Cer with a 24:1 acyl chain

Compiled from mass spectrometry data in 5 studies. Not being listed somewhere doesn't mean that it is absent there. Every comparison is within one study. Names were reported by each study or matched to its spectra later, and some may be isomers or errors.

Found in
- skeletal muscle (Mus musculus)  2 studies
- blood plasma (Homo sapiens)  1 study
- epididymal adipose tissue (Mus musculus)  1 study
- cerebral cortex (Mus musculus)  1 study
- liver (Mus musculus)  1 study
- entorhinal cortex (Mus musculus)  1 study
- primary visual cortex (Mus musculus)  1 study